## Blood metabolite changes late in an insulin clamp in adolescents with PCOS (negative-mode LC-MS)

Adolescents with polycystic ovary syndrome (PCOS), a common endocrine disorder often accompanied by insulin resistance, underwent an insulin clamp. During the clamp, insulin is infused while glucose is given to hold blood glucose constant. EDTA blood taken 270 minutes in was compared with baseline blood. Insulin normally lowers circulating free fatty acids by suppressing fat breakdown in adipose tissue.

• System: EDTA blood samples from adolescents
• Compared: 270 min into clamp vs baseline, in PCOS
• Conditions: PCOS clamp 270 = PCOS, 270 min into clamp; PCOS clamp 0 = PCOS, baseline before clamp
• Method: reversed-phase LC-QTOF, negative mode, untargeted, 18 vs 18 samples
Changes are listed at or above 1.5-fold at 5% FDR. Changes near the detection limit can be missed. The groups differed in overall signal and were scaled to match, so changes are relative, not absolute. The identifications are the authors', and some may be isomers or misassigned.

Of 57 compounds compared, 1 was higher and 12 lower in “PCOS clamp 270” than in “PCOS clamp 0”.

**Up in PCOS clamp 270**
{"molecule": "Tricosanoic acid", "fold change": "4×", "replicates agreeing": "18/18"}

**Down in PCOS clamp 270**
{"molecule": "Oleic acid", "fold change": "9.6×", "replicates agreeing": "18/18"}
{"molecule": "FA 20:1", "fold change": "7.9×", "replicates agreeing": "18/18"}
{"molecule": "Myristoleic acid", "fold change": "5.6×", "replicates agreeing": "18/18"}
{"molecule": "Linoleic acid", "fold change": "5×", "replicates agreeing": "18/18"}
{"molecule": "Palmitoleic acid", "fold change": "4.3×", "replicates agreeing": "18/18"}
{"molecule": "Palmitic acid", "fold change": "3.5×", "replicates agreeing": "18/18"}
{"molecule": "Docosahexaenoic acid", "fold change": "2.9×", "replicates agreeing": "18/18"}
{"molecule": "Erucic acid", "fold change": "2.8×", "replicates agreeing": "18/18"}
{"molecule": "Lauric acid", "fold change": "2.4×", "replicates agreeing": "18/18"}
{"molecule": "Nervonic acid", "fold change": "2.1×", "replicates agreeing": "18/18"}
{"molecule": "Arachidonic acid", "fold change": "2×", "replicates agreeing": "18/18"}
{"molecule": "Phytanic acid", "fold change": "1.9×", "replicates agreeing": "18/18"}

Free fatty acids, including oleic, linoleic, palmitoleic, palmitic and arachidonic acid, fall strongly, showing that insulin still suppresses lipolysis in these participants.